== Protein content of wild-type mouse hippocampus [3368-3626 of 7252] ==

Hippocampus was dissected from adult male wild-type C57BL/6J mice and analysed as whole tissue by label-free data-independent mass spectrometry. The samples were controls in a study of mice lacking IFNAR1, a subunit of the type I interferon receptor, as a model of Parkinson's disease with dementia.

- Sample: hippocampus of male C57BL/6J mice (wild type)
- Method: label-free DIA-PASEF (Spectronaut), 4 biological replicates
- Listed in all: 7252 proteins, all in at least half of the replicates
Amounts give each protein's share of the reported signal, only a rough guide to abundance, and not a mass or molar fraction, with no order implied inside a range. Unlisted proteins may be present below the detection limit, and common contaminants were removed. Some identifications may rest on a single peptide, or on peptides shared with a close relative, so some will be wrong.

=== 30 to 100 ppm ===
Ahi1; Akap12; Ankrd13d; Ano3; Apool; Axin1; Bag4; Bckdha; Bet1l; C1qtnf4; Ccdc85a; Ccdc88a; Cfdp1; Chd3; Clcn3; Col1a1; Cpne2; Cryzl2; Csad; Dctn4.
Ddc; Dek; Dhodh; Dhx57; Epm2aip1; Eps15; Evi5l; Fam91a1; Fbxl15; Fdxr; Fgfr3; Flad1; Gpaa1; Gprc5b; Grb14; Hikeshi; Hmgn2; Hscb; Ildr2; Irgq.
Kcna2; Kcnj10; Klhl22; Ktn1; Letmd1; Lman1; Lsm1; Mfsd4a; Mri1; Mrpl28; Mtcl1; Nacc1; Ncln; Ndufaf3; Nkrf; Nomo1; Npc2; Nudcd2; Nudt16l1; Numa1.
Numb; Osbp; Ostf1; Pex11b; Phactr2; Ppp4r4; Ppp6c; Rab11fip5; Rabgef1; Ralgapb; Rap2c; Rimbp2; Rnps1; Sbds; Setd3; Sgpl1; Slc25a10; Slc25a44; Slk; Smyd5.
Snrk; Snx32; Spcs1; Specc1; Ssr3; Stk11; Triap1; Trim46; Tulp3; Ube2h; Ubl3; Uros; Usp4; Wasf3; Xpo5.

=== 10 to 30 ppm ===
Abcd2; Abcd3; Acsf3; Adgrb2; Adgrl2; Adora1; Ahnak; Aldh18a1; Alg9; Apoa4; Arfgap3; Arhgap5; Arhgef11; Arid1b; Asic1; Atp9a; Bag2; Bnip1; C2cd4c; Cacna1c.
Ccdc127; Ccm2; Cd34; Chchd10; Chchd2; Chid1; Chm; Clpx; Clvs2; Cnot11; Commd3; Cpeb2; Creg1; Cstf3; Dars2; Dctn5; Denr; Dffa; Dnal1; Dock10.
Dusp14; Ehd4; Eif2b4; Epb41; Erp44; Exosc10; F3; Faf1; Fam210b; Fam234a; Fat2; Fgfr1op2; Fmn2; Fmnl2; G6pc3; Gba1; Gcsh; Ggps1; Gnpda1; Gramd1b.
Grk3; Grk6; Gstt1; Hcfc1; Hectd3; Hexa; Hspa14; Iqsec3; Itgb8; Itih3; Katnal1; Kcnc1; Kcnc2; Kcnc3; Kcnc4; Kcnip2; Kcnj16; Kctd6; Khdrbs2; Kifbp.
Lamb1; Larp7; Lhfpl2; Lrfn3; Lrrc1; Lrrc8c; Macroh2a2; Mars2; Mast3; Micos13; Mrpl11; Mrpl47; Mtx3; Mug1; Naa50; Nck1; Ncoa5; Nexn; Nop58; Ntaq1.
Nudt17; Nudt9; Pde4a; Pdpr; Phkg2; Pik3r1; Plin3; Plpp4; Plrg1; Ppm1b; Ppp1r11; Prkag2; Prkra; Prmt7; Prpf40b; Prpf6; Q9CRC3 (UPF0235 protein C15orf40 homolog); Rab33a; Rab37; Rabgap1l.
Rabggta; Raly; Rap1gap; Reps2; Rpl22l1; Rragd; S100a16; Sae1; Scfd1; Scn3a; Sdf2l1; Sec62; Sepsecs; Sf1; Sh3gl3; Slc44a2; Slc7a11; Smim12; Snx18; Snx7.
Spock1; Spryd4; Surf4; Swi5; Syne1; Tmem11; Tmem201; Tmem266; Tmod3; Tmub1; Tnpo2; Tpgs1; Tra2a; Trappc6b; Trip4; Ubtd2; Ubxn2b; Upf1; Usp31; Usp46.
Vldlr; Vps16; Wdr45; Ylpm1.